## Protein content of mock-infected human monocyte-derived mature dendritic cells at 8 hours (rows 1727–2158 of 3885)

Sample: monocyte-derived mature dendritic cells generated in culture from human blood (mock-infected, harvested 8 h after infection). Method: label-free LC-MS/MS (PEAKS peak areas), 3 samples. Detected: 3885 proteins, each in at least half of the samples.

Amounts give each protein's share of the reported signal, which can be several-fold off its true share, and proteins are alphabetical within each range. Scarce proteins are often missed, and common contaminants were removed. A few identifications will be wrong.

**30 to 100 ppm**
• A0A0B4J2A0 Sedoheptulokinase
• ABCD3 ATP-binding cassette sub-family D member 3
• ABHD12 Lysophosphatidylserine lipase ABHD12
• ABRAXAS2 BRISC complex subunit Abraxas 2
• ACACA Acetyl-CoA carboxylase 1
• ACAD9 Complex I assembly factor ACAD9, mitochondrial
• ACADS Short-chain specific acyl-CoA dehydrogenase, mitochondrial
• ACAP2 Arf-GAP with coiled-coil, ANK repeat and PH domain-containing protein 2
• ACO1 Cytoplasmic aconitate hydratase
• ACOT2 Acyl-coenzyme A thioesterase 2 mitochondrial
• ACOX3 Peroxisomal acyl-coenzyme A oxidase 3
• ACTR10 Actin-related protein 10
• ADAM8 Disintegrin and metalloproteinase domain-containing protein 8
• ADAM9 Disintegrin and metalloproteinase domain-containing protein 9
• ADPRH ADP-ribosylhydrolase ARH1
• ADPRS ADP-ribosylhydrolase ARH3
• AGA N(4)-(beta-N-acetylglucosaminyl)-L-asparaginase
• AGPAT3 1-acyl-sn-glycerol-3-phosphate acyltransferase gamma
• AHCTF1 Protein ELYS
• AHCYL2 Adenosylhomocysteinase 3
• AKT1 RAC-alpha serine/threonine-protein kinase
• ALDH1B1 Aldehyde dehydrogenase X, mitochondrial
• ALG5 Dolichyl-phosphate beta-glucosyltransferase
• ALOX5 Polyunsaturated fatty acid 5-lipoxygenase
• ANO6 Anoctamin-6
• AP1S2 AP-1 complex subunit sigma-2
• APIP Methylthioribulose-1-phosphate dehydratase
• APOL2 Apolipoprotein L2
• ARF1 ADP-ribosylation factor 1
• ARFGAP1 ADP-ribosylation factor GTPase-activating protein 1
• ARFGEF2 Brefeldin A-inhibited guanine nucleotide-exchange protein 2
• ARHGAP18 Rho GTPase-activating protein 18
• ARHGAP30 Rho GTPase-activating protein 30
• ARHGAP4 Rho GTPase-activating protein 4
• ARIH1 E3 ubiquitin-protein ligase ARIH1
• ARL1 ADP-ribosylation factor-like protein 1
• ARMT1 Damage-control phosphatase ARMT1
• ASCC3 Activating signal cointegrator 1 complex subunit 3
• ASPH Aspartyl/asparaginyl beta-hydroxylase
• ATP2B1 Plasma membrane calcium-transporting ATPase 1
• ATP2B2 Plasma membrane calcium-transporting ATPase 2
• ATP6AP1 V-type proton ATPase subunit S1
• AUH Methylglutaconyl-CoA hydratase, mitochondrial
• BABAM2 BRISC and BRCA1-A complex member 2
• BCAT2 Branched-chain-amino-acid aminotransferase
• BCKDK Branched-chain alpha-ketoacid dehydrogenase kinase
• BCL10 B-cell lymphoma/leukemia 10
• BORCS7-ASMT BORCS7-ASMT readthrough (NMD candidate)
• BRI3BP BRI3-binding protein
• BTK Tyrosine-protein kinase BTK
• C4BPA C4b-binding protein alpha chain
• CAMK1D Calcium/calmodulin-dependent protein kinase type 1D
• CBL E3 ubiquitin-protein ligase CBL
• CCDC22 Coiled-coil domain-containing protein 22
• CCDC88A Girdin
• CD99 CD99 antigen
• CDC42BPB Serine/threonine-protein kinase MRCK beta
• CDK5RAP3 CDK5 regulatory subunit-associated protein 3
• CERT1 Ceramide transfer protein
• CHKB Choline/ethanolamine kinase
• CHMP4A Charged multivesicular body protein 4a
• CHTOP Chromatin target of PRMT1 protein
• CISD1 CDGSH iron-sulfur domain-containing protein 1
• CLNS1A Methylosome subunit pICln
• CLPP ATP-dependent Clp protease proteolytic subunit, mitochondrial
• CMAS N-acylneuraminate cytidylyltransferase
• CNP 2',3'-cyclic-nucleotide 3'-phosphodiesterase
• COA6 Cytochrome c oxidase assembly factor 6 homolog
• COMMD2 COMM domain-containing protein 2
• COMMD3 COMM domain-containing protein 3
• COMMD4 COMM domain-containing protein 4
• COMMD9 COMM domain-containing protein 9
• COPG2 Coatomer subunit gamma-2
• COPS8 COP9 signalosome complex subunit 8
• CPT2 Carnitine O-palmitoyltransferase 2, mitochondrial
• CRLF3 Cytokine receptor-like factor 3
• CRYBG1 Beta/gamma crystallin domain-containing protein 1
• CSNK2A2 Casein kinase II subunit alpha'
• CSTF2 Cleavage stimulation factor subunit 2
• CTPS1 CTP synthase 1
• CUL2 Cullin-2
• CUL4A Cullin-4A
• CUL5 Cullin-5
• CXorf38 Uncharacterized protein CXorf38
• DBR1 Lariat debranching enzyme
• DCTN4 Dynactin subunit 4
• DDX39A ATP-dependent RNA helicase DDX39A
• DHCR7 7-dehydrocholesterol reductase
• DHRS9 Dehydrogenase/reductase SDR family member 9
• DKC1 H/ACA ribonucleoprotein complex subunit DKC1
• DNAJB1 DnaJ homolog subfamily B member 1
• DNAJC8 DnaJ homolog subfamily C member 8
• DNM1L Dynamin-1-like protein
• DOCK5 Dedicator of cytokinesis protein 5
• DPF2 Zinc finger protein ubi-d4
• DPM1 Dolichol-phosphate mannosyltransferase subunit 1
• DYSF Dysferlin
• EBI3 Interleukin-27 subunit beta
• EHBP1L1 EH domain-binding protein 1-like protein 1
• EHHADH Peroxisomal bifunctional enzyme
• EIF1B Eukaryotic translation initiation factor 1b
• ELMO2 Engulfment and cell motility protein 2
• EML3 Echinoderm microtubule associated protein like 3 isoform CRA_e
• ENG Endoglin
• EPS15L1 Epidermal growth factor receptor substrate 15-like 1
• ERLIN2 Erlin-2
• ESYT2 Extended synaptotagmin-2
• F8A1 40-kDa huntingtin-associated protein
• FAH Fumarylacetoacetase
• FAM136A Protein FAM136A
• FAM3C Protein FAM3C
• FARSB Phenylalanine--tRNA ligase beta subunit
• FCGR2B Low affinity immunoglobulin gamma Fc region receptor II-b
• FGD2 FYVE, RhoGEF and PH domain-containing protein 2
• FKBP8 Peptidyl-prolyl cis-trans isomerase FKBP8
• FTL Ferritin light chain
• FXR1 Fragile X mental retardation syndrome-related protein 1
• GCDH Glutaryl-CoA dehydrogenase, mitochondrial
• GGA1 ADP-ribosylation factor-binding protein GGA1
• GGA2 ADP-ribosylation factor-binding protein GGA2
• GGH Gamma-glutamyl hydrolase
• GIT2 ARF GTPase-activating protein GIT2
• GLG1 Golgi apparatus protein 1
• GMPR2 GMP reductase
• GMPS GMP synthase [glutamine-hydrolyzing]
• GNG2 Guanine nucleotide-binding protein subunit gamma
• GNS N-acetylglucosamine-6-sulfatase
• GPS1 COP9 signalosome complex subunit 1
• GRK2 Beta-adrenergic receptor kinase 1
• GSTZ1 Maleylacetoacetate isomerase
• GUSB Beta-glucuronidase
• HACD3 Very-long-chain (3R)-3-hydroxyacyl-CoA dehydratase 3
• HAGH Hydroxyacylglutathione hydrolase, mitochondrial
• HDGFL2 Hepatoma-derived growth factor-related protein 2
• HECTD3 E3 ubiquitin-protein ligase HECTD3
• HERC4 Probable E3 ubiquitin-protein ligase HERC4
• HEXB Beta-hexosaminidase subunit beta
• HGS Hepatocyte growth factor-regulated tyrosine kinase substrate
• HKDC1 Hexokinase HKDC1
• HLA-E HLA class I histocompatibility antigen, alpha chain E
• HP1BP3 Heterochromatin protein 1-binding protein 3
• HS1BP3 HCLS1-binding protein 3
• HSD17B11 Estradiol 17-beta-dehydrogenase 11
• HSPA6 Heat shock 70 kDa protein 6
• HTATSF1 17S U2 SnRNP complex component HTATSF1
• HTT Huntingtin
• ICAM3 Intercellular adhesion molecule 3
• IFI35 Interferon-induced 35 kDa protein
• IGBP1 Immunoglobulin-binding protein 1
• IGF2R Cation-independent mannose-6-phosphate receptor
• IGSF8 Immunoglobulin superfamily member 8
• IKBKB Inhibitor of nuclear factor kappa-B kinase subunit beta
• IKZF1 DNA-binding protein Ikaros
• INPP1 Inositol polyphosphate 1-phosphatase
• IPO5 Importin-5
• IPO9 Importin-9
• ITGAL Integrin alpha-L
• IVD Isovaleryl-CoA dehydrogenase mitochondrial
• KGD4 Alpha-ketoglutarate dehydrogenase component 4
• KMO Kynurenine 3-monooxygenase
• KPNA2 Importin subunit alpha-1
• KRAS GTPase KRas
• KXD1 KxDL motif-containing protein 1
• LACTB2 Endoribonuclease LACTB2
• LARP1 La-related protein 1
• LEMD2 LEM domain-containing protein 2
• LIMA1 LIM domain and actin-binding protein 1
• LNPEP Leucyl-cystinyl aminopeptidase
• LRCH3 DISP complex protein LRCH3
• LRCH4 Leucine-rich repeat and calponin homology domain-containing protein 4
• LRPAP1 Alpha-2-macroglobulin receptor-associated protein
• LRRK1 Leucine-rich repeat serine/threonine-protein kinase 1
• LSM1 U6 snRNA-associated Sm-like protein LSm1
• LSM8 LSM8 homolog U6 small nuclear RNA associated (S. cerevisiae) isoform CRA_a
• LSS Lanosterol synthase
• LUC7L3 Cisplatin resistance-associated overexpressed protein isoform CRA_b
• LYPD3 Ly6/PLAUR domain-containing protein 3
• LYZ Lysozyme C
• MAN2A1 Alpha-mannosidase 2
• MAPK13 Mitogen-activated protein kinase 13
• MAPK14 Mitogen-activated protein kinase 14
• MAVS Mitochondrial antiviral-signaling protein
• MCCC1 Methylcrotonoyl-CoA carboxylase subunit alpha, mitochondrial
• MCCC2 Methylcrotonoyl-CoA carboxylase beta chain, mitochondrial
• MCFD2 Multiple coagulation factor deficiency protein 2
• MEMO1 Protein MEMO1
• METAP1 Methionine aminopeptidase 1
• MIEN1 Migration and invasion enhancer 1
• MMAB Cob(I)yrinic acid a c-diamide adenosyltransferase mitochondrial
• MMGT1 ER membrane protein complex subunit 5
• MRPL39 Large ribosomal subunit protein mL39
• MRRF Ribosome-recycling factor, mitochondrial
• MSMO1 Methylsterol monooxygenase 1
• MTA2 Metastasis-associated protein MTA2
• MTCH2 Mitochondrial carrier homolog 2
• MYH14 Myosin-14
• N4BP1 NEDD4-binding protein 1
• NAA50 N-alpha-acetyltransferase 50
• NAE1 NEDD8-activating enzyme E1 regulatory subunit
• NAGA Alpha-N-acetylgalactosaminidase
• NAP1L1 Nucleosome assembly protein 1-like 1
• NCBP2 Nuclear cap-binding protein subunit 2
• NCF4 Neutrophil cytosol factor 4
• NDUFA2 NADH dehydrogenase [ubiquinone] 1 alpha subcomplex subunit 2
• NDUFA7 NADH dehydrogenase [ubiquinone] 1 alpha subcomplex subunit 7
• NDUFA9 NADH dehydrogenase [ubiquinone] 1 alpha subcomplex subunit 9, mitochondrial
• NDUFB11 NADH dehydrogenase [ubiquinone] 1 beta subcomplex subunit 11, mitochondrial
• NDUFB3 NADH dehydrogenase [ubiquinone] 1 beta subcomplex subunit 3
• NDUFB4 NADH dehydrogenase [ubiquinone] 1 beta subcomplex subunit 4
• NDUFB8 NADH dehydrogenase [ubiquinone] 1 beta subcomplex subunit 8, mitochondrial
• NDUFB9 NADH dehydrogenase [ubiquinone] 1 beta subcomplex subunit 9
• NDUFS8 NADH dehydrogenase [ubiquinone] iron-sulfur protein 8 mitochondrial
• NEK9 Serine/threonine-protein kinase Nek9
• NIT1 Deaminated glutathione amidase
• NLRC4 NLR family CARD domain-containing protein 4
• NRAS GTPase NRas
• NRDC Nardilysin
• NRP2 Neuropilin-2
• NUP50 Nuclear pore complex protein Nup50
• NUP58 Nucleoporin p58/p45
• NUP62 Nuclear pore glycoprotein p62
• OGA Protein O-GlcNAcase
• OPA1 Dynamin-like GTPase OPA1, mitochondrial
• OTUD6B Deubiquitinase OTUD6B
• OVCA2 Esterase OVCA2
• P4HA1 Prolyl 4-hydroxylase subunit alpha-1
• PABPC4 Polyadenylate-binding protein 4
• PANK4 4'-phosphopantetheine phosphatase
• PBXIP1 Pre-B-cell leukemia transcription factor-interacting protein 1
• PCNA Proliferating cell nuclear antigen
• PCYOX1 Prenylcysteine oxidase 1
• PDCD1LG2 Programmed cell death 1 ligand 2
• PDE6D Retinal rod rhodopsin-sensitive cGMP 3',5'-cyclic phosphodiesterase subunit delta
• PDLIM7 PDZ and LIM domain protein 7
• PEF1 Peflin
• PEX14 Peroxisomal membrane protein PEX14
• PFAS Phosphoribosylformylglycinamidine synthase
• PIK3CA Phosphatidylinositol 4,5-bisphosphate 3-kinase catalytic subunit alpha isoform
• PIN1 Peptidyl-prolyl cis-trans isomerase NIMA-interacting 1
• PIR Pirin
• PLAA Phospholipase A-2-activating protein
• PLBD2 Putative phospholipase B-like 2
• PLCB3 1-phosphatidylinositol 4,5-bisphosphate phosphodiesterase beta-3
• PLXNA1 Plexin-A1
• PMPCA Mitochondrial-processing peptidase subunit alpha
• PMPCB Mitochondrial-processing peptidase subunit beta
• PNPO Pyridoxine-5'-phosphate oxidase
• POFUT1 GDP-fucose protein O-fucosyltransferase 1
• POGLUT1 Protein O-glucosyltransferase 1
• POLDIP3 Polymerase delta-interacting protein 3
• POLR2H DNA-directed RNA polymerases I II and III subunit RPABC3
• PPFIBP2 Liprin-beta-2
• PPM1B Protein phosphatase 1B
• PPP1R21 Protein phosphatase 1 regulatory subunit 21
• PPP2R1B Serine/threonine-protein phosphatase 2A 65 kDa regulatory subunit A beta isoform
• PPP2R2A Serine/threonine-protein phosphatase 2A 55 kDa regulatory subunit B alpha isoform
• PPP2R5C Serine/threonine-protein phosphatase 2A 56 kDa regulatory subunit gamma isoform
• PPP2R5D Serine/threonine-protein phosphatase 2A 56 kDa regulatory subunit delta isoform
• PPP4R3A Serine/threonine-protein phosphatase 4 regulatory subunit 3A
• PPP5C Serine/threonine-protein phosphatase
• PPP6R3 Serine/threonine-protein phosphatase 6 regulatory subunit 3
• PRAM1 PML-RARA-regulated adapter molecule 1
• PRKCA Protein kinase C alpha type
• PRKRA Interferon-inducible double-stranded RNA-dependent protein kinase activator A
• PRMT5 Protein arginine N-methyltransferase 5
• PRPF31 U4/U6 small nuclear ribonucleoprotein Prp31
• PRPF40A Pre-mRNA-processing factor 40 homolog A
• PRPS1 Ribose-phosphate pyrophosphokinase 1
• PRPSAP2 Phosphoribosyl pyrophosphate synthase-associated protein 2
• PRRC2C Protein PRRC2C
• PSMB5 Proteasome subunit beta type-5
• PTGR1 Prostaglandin reductase 1
• PTPN11 Tyrosine-protein phosphatase non-receptor type 11
• PTPN23 Tyrosine-protein phosphatase non-receptor type 23
• PTPN7 Tyrosine-protein phosphatase non-receptor type 7
• PTRH2 Peptidyl-tRNA hydrolase 2 mitochondrial
• PURA Transcriptional activator protein Pur-alpha
• PURB Transcriptional regulator protein Pur-beta
• PXN Paxillin
• QKI KH domain-containing RNA-binding protein QKI
• QNG1 Queuosine 5'-phosphate N-glycosylase/hydrolase
• RAB12 Ras-related protein Rab-12
• RAB13 Ras-related protein Rab-13
• RAB30 Ras-related protein Rab-30
• RAB34 Ras-related protein Rab-34
• RAB35 Ras-related protein Rab-35
• RAB3D Ras-related protein Rab-3D
• RAB3GAP2 Rab3 GTPase-activating protein non-catalytic subunit
• RAB4A Ras-related protein Rab-4A
• RABGGTB Geranylgeranyl transferase type-2 subunit beta
• RALA Ras-related protein Ral-A
• RANBP3 Ran-binding protein 3
• RAP1GDS1 Rap1 GTPase-GDP dissociation stimulator 1
• RAP2C Ras-related protein Rap-2c
• RAPGEF1 Rap guanine nucleotide exchange factor 1
• RASSF4 Ras association domain-containing protein 4
• RAVER1 Ribonucleoprotein PTB-binding 1
• RBM12 RNA-binding protein 12
• RBM25 RNA-binding protein 25
• RBM4 RNA-binding protein 4
• RCC1 Regulator of chromosome condensation
• RELB Transcription factor RelB
• RER1 Protein RER1
• RETREG3 Reticulophagy regulator 3
• RHOT2 Mitochondrial Rho GTPase 2
• RIC8A Chaperone Ric-8A
• RNF114 E3 ubiquitin-protein ligase RNF114
• RPL31 Large ribosomal subunit protein eL31
• RPL9 Large ribosomal subunit protein uL6
• RPRD1B Regulation of nuclear pre-mRNA domain-containing protein 1B
• RRAGC Ras-related GTP-binding protein C
• RRAS Ras-related protein R-Ras
• RSL1D1 Ribosomal L1 domain-containing protein 1
• RTCA RNA 3'-terminal phosphate cyclase
• RUFY3 Protein RUFY3
• SAR1B Small COPII coat GTPase SAR1B
• SART3 Spliceosome associated factor 3, U4/U6 recycling protein
• SBDS Ribosome maturation protein SBDS
• SCAMP4 Secretory carrier-associated membrane protein 4
• SCYL1 N-terminal kinase-like protein
• SDCBP Syntenin-1
• SDF2 Stromal cell-derived factor 2
• SEC16A Protein transport protein Sec16A
• SEC62 Translocation protein SEC62
• SEC63 Translocation protein SEC63 homolog
• SELENOT Selenoprotein T
• SEMA4A Semaphorin-4A
• SEPHS1 Selenide, water dikinase 1
• SEPT10 Septin-10
• SERPINH1 Serpin H1
• SETD3 Actin-histidine N-methyltransferase
• SF3B5 Splicing factor 3B subunit 5
• SF3B6 Splicing factor 3B subunit 6
• SGTB Small glutamine-rich tetratricopeptide repeat-containing protein beta
• SIGLEC9 Sialic acid-binding Ig-like lectin 9
• SLC12A9 Solute carrier family 12 member 9
• SLC25A13 Electrogenic aspartate/glutamate antiporter SLC25A13, mitochondrial
• SLC27A1 Long-chain fatty acid transport protein 1
• SLC2A6 Solute carrier family 2, facilitated glucose transporter member 6
• SLC30A7 Zinc transporter 7
• SLC39A11 Zinc transporter ZIP11
• SLIRP SRA stem-loop-interacting RNA-binding protein mitochondrial
• SLK STE20-like serine/threonine-protein kinase
• SMARCA5 SWI/SNF-related matrix-associated actin-dependent regulator of chromatin subfamily A member 5
• SMARCD2 SWI/SNF-related matrix-associated actin-dependent regulator of chromatin subfamily D member 2
• SMC1A Structural maintenance of chromosomes protein 1A
• SMC3 Structural maintenance of chromosomes protein 3
• SMU1 WD40 repeat-containing protein SMU1
• SNAP23 Synaptosomal-associated protein 23
• SNAPIN SNARE-associated protein Snapin
• SNRPA U1 small nuclear ribonucleoprotein A
• SNX8 Sorting nexin-8
• SORD Sorbitol dehydrogenase
• SPART Spartin
• SPECC1 Cytospin-B
• SPNS1 Protein spinster homolog 1
• SRSF4 Serine/arginine-rich-splicing factor 4
• SRSF9 Serine/arginine-rich splicing factor 9
• SSH1 Protein phosphatase Slingshot homolog 1
• STAM Signal transducing adapter molecule 1
• STAM2 Signal transducing adapter molecule 2
• STAT5B Signal transducer and activator of transcription 5B
• STK26 Serine/threonine-protein kinase 26
• STMN1 Stathmin
• STRN Striatin
• STX11 Syntaxin-11
• SUMF2 Inactive C-alpha-formylglycine-generating enzyme 2
• SUMO1 Small ubiquitin-related modifier 1
• SYAP1 Synapse-associated protein 1
• SYNPO Synaptopodin
• TACO1 Translational activator of cytochrome c oxidase 1
• TBC1D10A TBC1 domain family member 10A
• TBC1D2 TBC1 domain family member 2A
• TBC1D9B TBC1 domain family member 9B
• TBK1 Serine/threonine-protein kinase TBK1
• TBRG4 FAST kinase domain-containing protein 4
• TCEA1 Transcription elongation factor A protein 1
• TIMM44 Mitochondrial import inner membrane translocase subunit TIM44
• TIMM50 Mitochondrial import inner membrane translocase subunit TIM50
• TIMM8A Mitochondrial import inner membrane translocase subunit Tim8 A
• TIMM9 Mitochondrial import inner membrane translocase subunit Tim9
• TMED1 Transmembrane emp24 domain-containing protein 1
• TMEM30A Cell cycle control protein 50A
• TNIP1 TNFAIP3-interacting protein 1
• TNPO3 Transportin-3
• TOMM40 Mitochondrial import receptor subunit TOM40 homolog
• TOR1A Torsin-1A
• TP53I11 Tumor protein p53-inducible protein 11
• TPR Nucleoprotein TPR
• TRIR Telomerase RNA component interacting RNase
• TSC22D4 TSC22 domain family protein 4
• TSG101 Tumor susceptibility gene 101 protein
• TST Thiosulfate sulfurtransferase
• TTC1 Tetratricopeptide repeat protein 1
• TUBG1 Tubulin gamma-1 chain
• TXLNA Alpha-taxilin
• TXNRD2 Thioredoxin reductase 2 mitochondrial
• U2SURP U2 snRNP-associated SURP motif-containing protein
• UBA3 NEDD8-activating enzyme E1 catalytic subunit
• UBE2F NEDD8-conjugating enzyme UBE2F
• UBE2G2 Ubiquitin-conjugating enzyme E2 G2
• UBFD1 Ubiquitin domain-containing protein UBFD1
• UBL5 Ubiquitin-like protein 5
• UBTF Nucleolar transcription factor 1
• UFC1 Ubiquitin-fold modifier-conjugating enzyme 1
• UGDH UDP-glucose 6-dehydrogenase
• UQCRQ Cytochrome b-c1 complex subunit 8
• VAMP7 Vesicle-associated membrane protein 7
• VAMP8 Vesicle-associated membrane protein 8
• VAPB Vesicle-associated membrane protein-associated protein B/C
• VAV1 Proto-oncogene vav
• VPS13C Intermembrane lipid transfer protein VPS13C
• VPS16 Vacuolar protein sorting-associated protein 16 homolog
• VPS26B Vacuolar protein sorting-associated protein 26B
• VPS28 Vacuolar protein sorting-associated protein 28 homolog
• VPS33A Vacuolar protein sorting-associated protein 33A
• VPS33B Vacuolar protein sorting-associated protein 33B
• VTI1B Vesicle transport through interaction with t-SNAREs homolog 1B
• WASHC4 WASH complex subunit 4
• WDR11 WD repeat-containing protein 11
• WDR13 WD repeat-containing protein 13
• WDR37 WD repeat-containing protein 37
• WDR44 WD repeat-containing protein 44
• WDR77 Methylosome protein WDR77
• WFS1 Wolframin
• WNK1 Serine/threonine-protein kinase WNK1
• XRN2 5'-3' exoribonuclease 2
• YBX3 Y-box-binding protein 3
• YKT6 Synaptobrevin homolog YKT6
• ZCCHC8 Zinc finger CCHC domain-containing protein 8
• ZNFX1 NFX1-type zinc finger-containing protein 1
• ZZEF1 Zinc finger ZZ-type and EF-hand domain-containing protein 1